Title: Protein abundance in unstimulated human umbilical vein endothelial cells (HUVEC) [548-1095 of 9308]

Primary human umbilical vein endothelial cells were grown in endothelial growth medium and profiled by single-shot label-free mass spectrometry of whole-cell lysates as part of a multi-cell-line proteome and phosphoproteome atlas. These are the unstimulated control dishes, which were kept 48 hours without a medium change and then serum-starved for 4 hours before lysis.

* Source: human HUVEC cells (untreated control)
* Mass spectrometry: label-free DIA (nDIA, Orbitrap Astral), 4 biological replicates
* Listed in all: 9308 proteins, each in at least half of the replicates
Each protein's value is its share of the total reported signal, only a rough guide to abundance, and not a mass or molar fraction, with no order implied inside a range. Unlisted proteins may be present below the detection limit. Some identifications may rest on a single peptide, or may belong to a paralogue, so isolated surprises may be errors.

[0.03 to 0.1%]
gene_name,protein
ACTR3B,Actin-related protein 3B
ATP1A3,Sodium/potassium-transporting ATPase subunit alpha-3
ATP2A2,Sarcoplasmic/endoplasmic reticulum calcium ATPase 2
ATP5MF,"ATP synthase F(0) complex subunit f, mitochondrial"
CAPNS1,Calpain small subunit 1
CIRBP,Cold-inducible RNA-binding protein
COPE,Coatomer subunit epsilon
CORO1C,Coronin-1C
COTL1,Coactosin-like protein
CTBP2,C-terminal-binding protein 2
DARS1,"Aspartate--tRNA ligase, cytoplasmic"
DNM3,Dynamin-3
DYNC1I2,Cytoplasmic dynein 1 intermediate chain 2
EHD4,EH domain-containing protein 4
EIF2S1,Eukaryotic translation initiation factor 2 subunit 1
EIF4G1,Eukaryotic translation initiation factor 4 gamma 1
EIF5B,Eukaryotic translation initiation factor 5B
ETF1,Eukaryotic peptide chain release factor subunit 1
ETFB,Electron transfer flavoprotein subunit beta
EWSR1,RNA-binding protein EWS
FBLL1,RNA 2'-O-methyltransferase FBLL1
FHL2,Four and a half LIM domains protein 2
GPI,Glucose-6-phosphate isomerase
HDLBP,Vigilin
HLA-A,"HLA class I histocompatibility antigen, A alpha chain"
HNRNPA0,Heterogeneous nuclear ribonucleoprotein A0
MARS1,"Methionine--tRNA ligase, cytoplasmic"
MYO1C,Unconventional myosin-Ic
MYPN,Myopalladin
NANS,N-acetylneuraminate-9-phosphate synthase
NARS1,"Asparagine--tRNA ligase, cytoplasmic"
NES,Nestin
NIBAN2,Protein Niban 2
NNMT,Nicotinamide N-methyltransferase
NUDT21,Cleavage and polyadenylation specificity factor subunit 5
PDCD5,Programmed cell death protein 5
PEBP1,Phosphatidylethanolamine-binding protein 1
PEPD,Xaa-Pro dipeptidase
PGRMC2,Membrane-associated progesterone receptor component 2
PLIN3,Perilipin-3
PSMA3,Proteasome subunit alpha type-3
PSMB5,Proteasome subunit beta type-5
PSMC2,26S proteasome regulatory subunit 7
PSMD1,26S proteasome non-ATPase regulatory subunit 1
PSMD3,26S proteasome non-ATPase regulatory subunit 3
RAB1A,Ras-related protein Rab-1A
RPS26,Small ribosomal subunit protein eS26
RTCB,RNA-splicing ligase RtcB homolog
SEPTIN7,Septin-7
SNRPD1,Small nuclear ribonucleoprotein Sm D1
SNRPN,Small nuclear ribonucleoprotein-associated protein N
SNU13,NHP2-like protein 1
SRP14,Signal recognition particle 14 kDa protein
SUGT1,Protein SGT1 homolog
TMED10,Transmembrane emp24 domain-containing protein 10
TMPO,"Lamina-associated polypeptide 2, isoform alpha"
TXNDC17,Thioredoxin domain-containing protein 17
UBE2L3,Ubiquitin-conjugating enzyme E2 L3
VAMP3,Vesicle-associated membrane protein 3
VPS26A,Vacuolar protein sorting-associated protein 26A
YARS1,"Tyrosine--tRNA ligase, cytoplasmic"

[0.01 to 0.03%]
gene,description
AARS1,"Alanine--tRNA ligase, cytoplasmic"
ABCE1,ATP-binding cassette sub-family E member 1
ABCF1,ATP-binding cassette sub-family F member 1
ACAA2,"3-ketoacyl-CoA thiolase, mitochondrial"
ACO2,"Aconitate hydratase, mitochondrial"
ACOT7,Cytosolic acyl coenzyme A thioester hydrolase
ACP1,Low molecular weight phosphotyrosine protein phosphatase
ACTR1A,Alpha-centractin
ADRM1,Proteasomal ubiquitin receptor ADRM1
ADSL,Adenylosuccinate lyase
AHCYL1,S-adenosylhomocysteine hydrolase-like protein 1
AHNAK2,Protein AHNAK2
AHSA1,Activator of 90 kDa heat shock protein ATPase homolog 1
AIMP1,Aminoacyl tRNA synthase complex-interacting multifunctional protein 1
AIMP2,Aminoacyl tRNA synthase complex-interacting multifunctional protein 2
AK2,"Adenylate kinase 2, mitochondrial"
AK3,"GTP:AMP phosphotransferase AK3, mitochondrial"
AKAP12,A-kinase anchor protein 12
AKR1A1,Aldo-keto reductase family 1 member A1
AKR1B1,Aldo-keto reductase family 1 member B1
ALDH18A1,Delta-1-pyrroline-5-carboxylate synthase
ALDH2,"Aldehyde dehydrogenase, mitochondrial"
ALDH7A1,Alpha-aminoadipic semialdehyde dehydrogenase
ALDH9A1,4-trimethylaminobutyraldehyde dehydrogenase
ALYREF,THO complex subunit 4
AMPD3,AMP deaminase 3
ANP32E,Acidic leucine-rich nuclear phosphoprotein 32 family member E
ANPEP,Aminopeptidase N
ANXA11,Annexin A11
ANXA4,Annexin A4
ANXA7,Annexin A7
AP1B1,AP-1 complex subunit beta-1
AP2A1,AP-2 complex subunit alpha-1
AP3B1,AP-3 complex subunit beta-1
APEH,Acylamino-acid-releasing enzyme
API5,Apoptosis inhibitor 5
ARF6,ADP-ribosylation factor 6
ARHGAP1,Rho GTPase-activating protein 1
ARHGDIB,Rho GDP-dissociation inhibitor 2
ARL3,ADP-ribosylation factor-like protein 3
ARPC1B,Actin-related protein 2/3 complex subunit 1B
ARPC5L,Actin-related protein 2/3 complex subunit 5-like protein
ATAD3A,ATPase family AAA domain-containing protein 3A
ATIC,Bifunctional purine biosynthesis protein ATIC
ATL3,Atlastin-3
ATOX1,Copper transport protein ATOX1
ATP1A2,Sodium/potassium-transporting ATPase subunit alpha-2
ATP1B3,Sodium/potassium-transporting ATPase subunit beta-3
ATP5F1D,"ATP synthase F(1) complex subunit delta, mitochondrial"
ATP5ME,"ATP synthase F(0) complex subunit e, mitochondrial"
ATP5MG,"ATP synthase F(0) complex subunit g, mitochondrial"
ATP5PD,"ATP synthase peripheral stalk subunit d, mitochondrial"
ATP5PF,"ATP synthase peripheral stalk subunit F6, mitochondrial"
ATP6V0D1,V-type proton ATPase subunit d 1
ATP6V1G2,V-type proton ATPase subunit G 2
B2M,Beta-2-microglobulin
BAX,Apoptosis regulator BAX
BCAP31,B-cell receptor-associated protein 31
BCLAF1,Bcl-2-associated transcription factor 1
BTF3,Transcription factor BTF3
BZW2,eIF5-mimic protein 1
CAB39,Calcium-binding protein 39
CAD,Multifunctional protein CAD
CAPG,Macrophage-capping protein
CAPRIN1,Caprin-1
CARS1,"Cysteine--tRNA ligase, cytoplasmic"
CBR1,Carbonyl reductase [NADPH] 1
CBR3,Carbonyl reductase [NADPH] 3
CCAR2,Cell cycle and apoptosis regulator protein 2
CD47,Leukocyte surface antigen CD47
CD9,CD9 antigen
CD99,CD99 antigen
CDV3,Protein CDV3 homolog
CHCHD3,MICOS complex subunit MIC19
CHMP4B,Charged multivesicular body protein 4b
CIAPIN1,Anamorsin
CLTA,Clathrin light chain A
CLTB,Clathrin light chain B
CMPK1,UMP-CMP kinase
CNDP2,Cytosolic non-specific dipeptidase
CNN3,Calponin-3
CNPY2,Protein canopy homolog 2
COL12A1,Collagen alpha-1(XII) chain
COPB1,Coatomer subunit beta
COPG1,Coatomer subunit gamma-1
COPZ1,Coatomer subunit zeta-1
COX5A,"Cytochrome c oxidase subunit 5A, mitochondrial"
COX7A2,"Cytochrome c oxidase subunit 7A2, mitochondrial"
COX7C,"Cytochrome c oxidase subunit 7C, mitochondrial"
CPPED1,Serine/threonine-protein phosphatase CPPED1
CPSF6,Cleavage and polyadenylation specificity factor subunit 6
CRMP1,Dihydropyrimidinase-related protein 1
CTNNB1,Catenin beta-1
CTNND1,Catenin delta-1
CTPS1,CTP synthase 1
CTSA,Lysosomal protective protein
CUL4A,Cullin-4A
CYB5B,Cytochrome b5 type B
CYC1,"Cytochrome c1, heme protein, mitochondrial"
CYFIP1,Cytoplasmic FMR1-interacting protein 1
CYFIP2,Cytoplasmic FMR1-interacting protein 2
DAD1,Dolichyl-diphosphooligosaccharide--protein glycosyltransferase subunit DAD1
DBNL,Drebrin-like protein
DCTN2,Dynactin subunit 2
DDAH2,Putative hydrolase DDAH2
DDX1,ATP-dependent RNA helicase DDX1
DDX21,Nucleolar RNA helicase 2
DDX39B,Spliceosome RNA helicase DDX39B
DDX3X,ATP-dependent RNA helicase DDX3X
DDX50,ATP-dependent RNA helicase DDX50
DDX6,Probable ATP-dependent RNA helicase DDX6
DECR1,"2,4-dienoyl-CoA reductase [(3E)-enoyl-CoA-producing], mitochondrial"
DEK,Protein DEK
DENND2A,DENN domain-containing protein 2A
DHX15,ATP-dependent RNA helicase DHX15
DIABLO,Diablo IAP-binding mitochondrial protein
DLD,"Dihydrolipoyl dehydrogenase, mitochondrial"
DLST,"Dihydrolipoyllysine-residue succinyltransferase component of 2-oxoglutarate dehydrogenase complex, mitochondrial"
DNAJA1,DnaJ homolog subfamily A member 1
DNAJB11,DnaJ homolog subfamily B member 11
DNAJC3,DnaJ homolog subfamily C member 3
DNM1L,Dynamin-1-like protein
DNM2,Dynamin-2
DPM1,Dolichol-phosphate mannosyltransferase subunit 1
DPY30,Protein dpy-30 homolog
DPYSL5,Dihydropyrimidinase-related protein 5
DRG1,Developmentally-regulated GTP-binding protein 1
DTYMK,Thymidylate kinase
DUSP19,Dual specificity protein phosphatase 19
DYNC1LI1,Cytoplasmic dynein 1 light intermediate chain 1
DYNC1LI2,Cytoplasmic dynein 1 light intermediate chain 2
DYNLRB1,Dynein light chain roadblock-type 1
ECHS1,"Enoyl-CoA hydratase, mitochondrial"
ECI2,Enoyl-CoA delta isomerase 2
EHD1,EH domain-containing protein 1
EIF1AY,"Eukaryotic translation initiation factor 1A, Y-chromosomal"
EIF1B,Eukaryotic translation initiation factor 1b
EIF2S2,Eukaryotic translation initiation factor 2 subunit 2
EIF2S3,Eukaryotic translation initiation factor 2 subunit 3
EIF3B,Eukaryotic translation initiation factor 3 subunit B
EIF3D,Eukaryotic translation initiation factor 3 subunit D
EIF3E,Eukaryotic translation initiation factor 3 subunit E
EIF3F,Eukaryotic translation initiation factor 3 subunit F
EIF3I,Eukaryotic translation initiation factor 3 subunit I
EIF3J,Eukaryotic translation initiation factor 3 subunit J
EIF3L,Eukaryotic translation initiation factor 3 subunit L
EIF4A3,Eukaryotic initiation factor 4A-III
EIF5,Eukaryotic translation initiation factor 5
ELAVL1,ELAV-like protein 1
ELAVL4,ELAV-like protein 4
ELOB,Elongin-B
ELOC,Elongin-C
EMD,Emerin
EPHX1,Epoxide hydrolase 1
EPRS1,Bifunctional glutamate/proline--tRNA ligase
ERLIN2,Erlin-2
ERO1A,ERO1-like protein alpha
ESYT1,Extended synaptotagmin-1
ETFA,"Electron transfer flavoprotein subunit alpha, mitochondrial"
EZR,Ezrin
F11R,Junctional adhesion molecule A
FABP5,Fatty acid-binding protein 5
FAM3C,Protein FAM3C
FAM98A,Protein FAM98A
FARSB,Phenylalanine--tRNA ligase beta subunit
FBL,rRNA 2'-O-methyltransferase fibrillarin
FEN1,Flap endonuclease 1
FKBP10,Peptidyl-prolyl cis-trans isomerase FKBP10
FKBP11,Peptidyl-prolyl cis-trans isomerase FKBP11
FKBP2,Peptidyl-prolyl cis-trans isomerase FKBP2
FKBP3,Peptidyl-prolyl cis-trans isomerase FKBP3
FKBP4,Peptidyl-prolyl cis-trans isomerase FKBP4
FKBP9,Peptidyl-prolyl cis-trans isomerase FKBP9
FLII,Protein flightless-1 homolog
FUS,RNA-binding protein FUS
FXR2,RNA-binding protein FXR2
G3BP1,Ras GTPase-activating protein-binding protein 1
G3BP2,Ras GTPase-activating protein-binding protein 2
GART,Trifunctional purine biosynthetic protein adenosine-3
GBE1,"1,4-alpha-glucan-branching enzyme"
GDI1,Rab GDP dissociation inhibitor alpha
GET3,ATPase GET3
GGH,Gamma-glutamyl hydrolase
GLB1,Beta-galactosidase
GLG1,Golgi apparatus protein 1
GNA11,Guanine nucleotide-binding protein subunit alpha-11
GOT1,"Aspartate aminotransferase, cytoplasmic"
GPX1,Glutathione peroxidase 1
GRHPR,Glyoxylate reductase/hydroxypyruvate reductase
GRPEL1,"GrpE protein homolog 1, mitochondrial"
GSPT1,Eukaryotic peptide chain release factor GTP-binding subunit ERF3A
GSR,"Glutathione reductase, mitochondrial"
GSTK1,Glutathione S-transferase kappa 1
GTF2I,General transcription factor II-I
H1-0,Histone H1.0
H1-10,Histone H1.10
HADH,"Hydroxyacyl-coenzyme A dehydrogenase, mitochondrial"
HADHA,"Trifunctional enzyme subunit alpha, mitochondrial"
HDAC1,Histone deacetylase 1
HDGFL2,Hepatoma-derived growth factor-related protein 2
HEXB,Beta-hexosaminidase subunit beta
HIBADH,"3-hydroxyisobutyrate dehydrogenase, mitochondrial"
HK1,Hexokinase-1
HM13,Signal peptide peptidase
HMGB2,High mobility group protein B2
HNRNPAB,Heterogeneous nuclear ribonucleoprotein A/B
HNRNPF,Heterogeneous nuclear ribonucleoprotein F
HNRNPR,Heterogeneous nuclear ribonucleoprotein R
HNRNPUL1,Heterogeneous nuclear ribonucleoprotein U-like protein 1
HP1BP3,Heterochromatin protein 1-binding protein 3
HPCAL1,Hippocalcin-like protein 1
HPRT1,Hypoxanthine-guanine phosphoribosyltransferase
HSD17B10,3-hydroxyacyl-CoA dehydrogenase type-2
HSD17B12,Very-long-chain 3-oxoacyl-CoA reductase
HSD17B4,Peroxisomal multifunctional enzyme type 2
HSPG2,Basement membrane-specific heparan sulfate proteoglycan core protein
HTRA1,Serine protease HTRA1
IDE,Insulin-degrading enzyme
IDH1,Isocitrate dehydrogenase [NADP] cytoplasmic
IFITM3,Interferon-induced transmembrane protein 3
IGF2BP2,Insulin-like growth factor 2 mRNA-binding protein 2
IGF2BP3,Insulin-like growth factor 2 mRNA-binding protein 3
IKBIP,Inhibitor of nuclear factor kappa-B kinase-interacting protein
IMMT,MICOS complex subunit MIC60
IPO7,Importin-7
ITGA5,Integrin alpha-5
JPT2,Jupiter microtubule associated homolog 2
KARS1,Lysine--tRNA ligase
KIF5B,Kinesin-1 heavy chain
KRT8,"Keratin, type II cytoskeletal 8"
KTN1,Kinectin
LAMA2,Laminin subunit alpha-2
LAMP1,Lysosome-associated membrane glycoprotein 1
LAP3,Cytosol aminopeptidase
LARS1,"Leucine--tRNA ligase, cytoplasmic"
LGALS3,Galectin-3
LMAN1,Protein ERGIC-53
LMAN2,Vesicular integral-membrane protein VIP36
LTA4H,Leukotriene A-4 hydrolase
LUC7L2,Putative RNA-binding protein Luc7-like 2
LXN,Latexin
LYPLA1,Acyl-protein thioesterase 1
MACROH2A1,Core histone macro-H2A.1
MAGOHB,Protein mago nashi homolog 2
MAP1B,Microtubule-associated protein 1B
MAP1LC3B2/MAP1LC3B,Microtubule-associated protein 1 light chain 3 beta 2
MAPK1,Mitogen-activated protein kinase 1
MAPRE1,Microtubule-associated protein RP/EB family member 1
MARCKSL1,MARCKS-related protein
MAT2B,Methionine adenosyltransferase 2 subunit beta
MCAM,Cell surface glycoprotein MUC18
ME2,"NAD-dependent malic enzyme, mitochondrial"
MGST1,Microsomal glutathione S-transferase 1
MGST3,"Glutathione S-transferase 3, mitochondrial"
MRPL12,Large ribosomal subunit protein bL12m
MRPS16,Small ribosomal subunit protein bS16m
MRPS23,Small ribosomal subunit protein mS23
MRPS27,Small ribosomal subunit protein mS27
MTCH2,Mitochondrial carrier homolog 2
MTPN,Myotrophin
NAGK,N-acetyl-D-glucosamine kinase
NASP,Nuclear autoantigenic sperm protein
NAT10,RNA cytidine acetyltransferase
NAXE,NAD(P)H-hydrate epimerase
NDUFA13,NADH dehydrogenase [ubiquinone] 1 alpha subcomplex subunit 13
NDUFA5,NADH dehydrogenase [ubiquinone] 1 alpha subcomplex subunit 5
NDUFB11,"NADH dehydrogenase [ubiquinone] 1 beta subcomplex subunit 11, mitochondrial"
NDUFV2,"NADH dehydrogenase [ubiquinone] flavoprotein 2, mitochondrial"
NEDD8,Ubiquitin-like protein NEDD8
NMT1,Glycylpeptide N-tetradecanoyltransferase 1
NMT2,Glycylpeptide N-tetradecanoyltransferase 2
NOLC1,Nucleolar and coiled-body phosphoprotein 1
NOP2,28S rRNA (cytosine(4447)-C(5))-methyltransferase
NRAS,GTPase NRas
NSF,Vesicle-fusing ATPase
NT5E,5'-nucleotidase
NUCB1,Nucleobindin-1
NUCKS1,Nuclear ubiquitous casein and cyclin-dependent kinase substrate 1
NUDC,Nuclear migration protein nudC
NUDCD2,NudC domain-containing protein 2
NUDT5,ADP-sugar pyrophosphatase
NUP93,Nuclear pore complex protein Nup93
NUTF2,Nuclear transport factor 2
OAT,"Ornithine aminotransferase, mitochondrial"
OLA1,Obg-like ATPase 1
OTUD1,OTU domain-containing protein 1
OXSR1,Serine/threonine-protein kinase OSR1
PAFAH1B1,Platelet-activating factor acetylhydrolase IB subunit beta
PAICS,Bifunctional phosphoribosylaminoimidazole carboxylase/phosphoribosylaminoimidazole succinocarboxamide synthetase
PAK2,Serine/threonine-protein kinase PAK 2
PALLD,Palladin
PARP1,Poly [ADP-ribose] polymerase 1
PBDC1,Protein PBDC1
PCMT1,Protein-L-isoaspartate(D-aspartate) O-methyltransferase
PCNA,Proliferating cell nuclear antigen
PCNP,PEST proteolytic signal-containing nuclear protein
PDAP1,28 kDa heat- and acid-stable phosphoprotein
PDCD10,Programmed cell death protein 10
PDCD6IP,Programmed cell death 6-interacting protein
PDHA1,"Pyruvate dehydrogenase E1 component subunit alpha, somatic form, mitochondrial"
PDHB,"Pyruvate dehydrogenase E1 component subunit beta, mitochondrial"
PDIA5,Protein disulfide-isomerase A5
PDLIM4,PDZ and LIM domain protein 4
PDLIM5,PDZ and LIM domain protein 5
PDLIM7,PDZ and LIM domain protein 7
PFDN1,Prefoldin subunit 1
PFDN5,Prefoldin subunit 5
PFDN6,Prefoldin subunit 6
PFKL,"ATP-dependent 6-phosphofructokinase, liver type"
PFKM,"ATP-dependent 6-phosphofructokinase, muscle type"
PFN2,Profilin-2
PFN3,Profilin-3
PGLS,6-phosphogluconolactonase
PI4KA,Phosphatidylinositol 4-kinase alpha
PITPNB,Phosphatidylinositol transfer protein beta isoform
PLOD1,"Procollagen-lysine,2-oxoglutarate 5-dioxygenase 1"
PLOD3,Multifunctional procollagen lysine hydroxylase and glycosyltransferase LH3
PPFIBP2,Liprin-beta-2
PPP1CB,Serine/threonine-protein phosphatase PP1-beta catalytic subunit
PPP1R12A,Protein phosphatase 1 regulatory subunit 12A
PPP1R9A,Neurabin-1
PPP2CA,Serine/threonine-protein phosphatase 2A catalytic subunit alpha isoform
PPP2R2A,Serine/threonine-protein phosphatase 2A 55 kDa regulatory subunit B alpha isoform
PRPF19,Pre-mRNA-processing factor 19
PRPF8,Pre-mRNA-processing-splicing factor 8
PRXL2A,Peroxiredoxin-like 2A
PSAP,Prosaposin
PSMB3,Proteasome subunit beta type-3
PSMB4,Proteasome subunit beta type-4
PSMC4,26S proteasome regulatory subunit 6B
PSMC6,26S proteasome regulatory subunit 10B
PSMD11,26S proteasome non-ATPase regulatory subunit 11
PSMD12,26S proteasome non-ATPase regulatory subunit 12
PSMD13,26S proteasome non-ATPase regulatory subunit 13
PSMD14,26S proteasome non-ATPase regulatory subunit 14
PSMD5,26S proteasome non-ATPase regulatory subunit 5
PSMD7,26S proteasome non-ATPase regulatory subunit 7
PSMD8,26S proteasome non-ATPase regulatory subunit 8
PSMD9,26S proteasome non-ATPase regulatory subunit 9
PSME3,Proteasome activator complex subunit 3
PSPC1,Paraspeckle component 1
PSPH,Phosphoserine phosphatase
PTBP2,Polypyrimidine tract-binding protein 2
PTPA,Serine/threonine-protein phosphatase 2A activator
PTPN1,Tyrosine-protein phosphatase non-receptor type 1
PUF60,Poly(U)-binding-splicing factor PUF60
PYCR1,"Pyrroline-5-carboxylate reductase 1, mitochondrial"
PYGB,"Glycogen phosphorylase, brain form"
PYHIN1,Pyrin and HIN domain-containing protein 1
QARS1,Glutamine--tRNA ligase
QDPR,Dihydropteridine reductase
RAB10,Ras-related protein Rab-10
RAB14,Ras-related protein Rab-14
RAB2A,Ras-related protein Rab-2A
RAB5C,Ras-related protein Rab-5C
RAB6B,Ras-related protein Rab-6B
RAD23A,UV excision repair protein RAD23 homolog A
RANBP1,Ran-specific GTPase-activating protein
RANGAP1,Ran GTPase-activating protein 1
RBM14,RNA-binding protein 14
RBM8A,RNA-binding protein 8A
REEP5,Receptor expression-enhancing protein 5
REXO2,"Oligoribonuclease, mitochondrial"
RPA1,Replication protein A 70 kDa DNA-binding subunit
RPL36AL,Ribosomal protein eL42-like
RPLP1,Large ribosomal subunit protein P1
RPS15,Small ribosomal subunit protein uS19
RPS4Y2,"Small ribosomal subunit protein eS4, Y isoform 2"
RRAS,Ras-related protein R-Ras
RRBP1,Ribosome-binding protein 1
RSL1D1,Ribosomal L1 domain-containing protein 1
RSU1,Ras suppressor protein 1
RTN3,Reticulon-3
RTRAF,"RNA transcription, translation and transport factor protein"
SAFB2,Scaffold attachment factor B2
SAR1A,Small COPII coat GTPase SAR1A
SARS1,"Serine--tRNA ligase, cytoplasmic"
SBDS,Ribosome maturation protein SBDS
SCP2,Sterol carrier protein 2
SCRN1,Secernin-1
SEC22B,Vesicle-trafficking protein SEC22b
SEC23A,Protein transport protein Sec23A
SEC24C,Protein transport protein Sec24C
SEC61A1,Protein transport protein Sec61 subunit alpha isoform 1
SERPINB6,Serpin B6
SERPINB8,Serpin B8
SERPINB9,Serpin B9
SET,Protein SET
SF3A3,Splicing factor 3A subunit 3
SF3B1,Splicing factor 3B subunit 1
SF3B2,Splicing factor 3B subunit 2
SF3B3,Splicing factor 3B subunit 3
SFXN1,Sideroflexin-1
SH3GL2,Endophilin-A1
SLC25A1,"Tricarboxylate transport protein, mitochondrial"
SLC25A11,Mitochondrial 2-oxoglutarate/malate carrier protein
SLC25A6,ADP/ATP translocase 3
SLC27A2,Long-chain fatty acid transport protein 2
SLC2A1,"Solute carrier family 2, facilitated glucose transporter member 1"
SLC35B2,Adenosine 3'-phospho 5'-phosphosulfate transporter 1
SLC3A2,Amino acid transporter heavy chain SLC3A2
SLC7A5,Large neutral amino acids transporter small subunit 1
SLIRP,"SRA stem-loop-interacting RNA-binding protein, mitochondrial"
SNAP91,Clathrin coat assembly protein AP180
SNRNP70,U1 small nuclear ribonucleoprotein 70 kDa
SNRPA1,U2 small nuclear ribonucleoprotein A'
SNTB2,Beta-2-syntrophin
SNX1,Sorting nexin-1
SNX3,Sorting nexin-3
SPARC,SPARC
SPCS2,Signal peptidase complex subunit 2
SPCS3,Signal peptidase complex subunit 3
SPTBN1,"Spectrin beta chain, non-erythrocytic 1"
SRP72,Signal recognition particle subunit SRP72
SRPRB,Signal recognition particle receptor subunit beta
SRRM2,Serine/arginine repetitive matrix protein 2
SRSF10,Serine/arginine-rich splicing factor 10
SRSF6,Serine/arginine-rich splicing factor 6
SRSF9,Serine/arginine-rich splicing factor 9
SSBP1,"Single-stranded DNA-binding protein, mitochondrial"
SSR1,Translocon-associated protein subunit alpha
SSR4,Translocon-associated protein subunit delta
SSRP1,FACT complex subunit SSRP1
STMN2,Stathmin-2
STOML2,"Stomatin-like protein 2, mitochondrial"
STRAP,Serine-threonine kinase receptor-associated protein
STT3A,Dolichyl-diphosphooligosaccharide--protein glycosyltransferase subunit STT3A
SUB1,Activated RNA polymerase II transcriptional coactivator p15
SUMO1,Small ubiquitin-related modifier 1
SUPT16H,FACT complex subunit SPT16
SURF4,Surfeit locus protein 4
SYNE1,Nesprin-1
SYNGR2,Synaptogyrin-2
TARDBP,TAR DNA-binding protein 43
TARS1,"Threonine--tRNA ligase 1, cytoplasmic"
TARS3,"Threonine--tRNA ligase 2, cytoplasmic"
TECR,Very-long-chain enoyl-CoA reductase
TFAM,"Transcription factor A, mitochondrial"
TFRC,Transferrin receptor protein 1
THRAP3,Thyroid hormone receptor-associated protein 3
TIA1,Cytotoxic granule associated RNA binding protein TIA1
TIMM44,Mitochondrial import inner membrane translocase subunit TIM44
TMA7B,Translation machinery-associated protein 7B
TMED2,Transmembrane emp24 domain-containing protein 2
TMEM109,Voltage-gated monoatomic cation channel TMEM109
TMEM33,Transmembrane protein 33
TMEM43,Transmembrane protein 43
TMEM50A,Transmembrane protein 50A
TMOD3,Tropomodulin-3
TMX1,Thioredoxin-related transmembrane protein 1
TNKS1BP1,182 kDa tankyrase-1-binding protein
TNPO1,Transportin-1
TNPO2,Transportin-2
TOP1,DNA topoisomerase 1
TPD52L2,Tumor protein D54
TPP1,Tripeptidyl-peptidase 1
TPR,Nucleoprotein TPR
TPT1,Translationally-controlled tumor protein
TRA2B,Transformer-2 protein homolog beta
TRIM28,Transcription intermediary factor 1-beta
TSN,Translin
TWF1,Twinfilin-1
TWF2,Twinfilin-2
TXNDC12,Thioredoxin domain-containing protein 12
TXNL1,Thioredoxin-like protein 1
U2AF1,Splicing factor U2AF 35 kDa subunit
U2AF2,Splicing factor U2AF 65 kDa subunit
U2SURP,U2 snRNP-associated SURP motif-containing protein
UBAP2L,Ubiquitin-associated protein 2-like
UBE2K,Ubiquitin-conjugating enzyme E2 K
UBE2N,Ubiquitin-conjugating enzyme E2 N
UBXN1,UBX domain-containing protein 1
UFD1,Ubiquitin recognition factor in ER-associated degradation protein 1
UFM1,Ubiquitin-fold modifier 1
UQCRB,Cytochrome b-c1 complex subunit 7
UQCRC1,"Cytochrome b-c1 complex subunit 1, mitochondrial"
UQCRC2,"Cytochrome b-c1 complex subunit 2, mitochondrial"
UQCRFS1P1,Putative cytochrome b-c1 complex subunit Rieske-like protein 1
UQCRQ,Cytochrome b-c1 complex subunit 8
USO1,General vesicular transport factor p115
USP5,Ubiquitin carboxyl-terminal hydrolase 5
VARS1,Valine--tRNA ligase
VPS35,Vacuolar protein sorting-associated protein 35
VPS4B,Vacuolar protein sorting-associated protein 4B
XPO1,Exportin-1
XRN2,5'-3' exoribonuclease 2
YBX3,Y-box-binding protein 3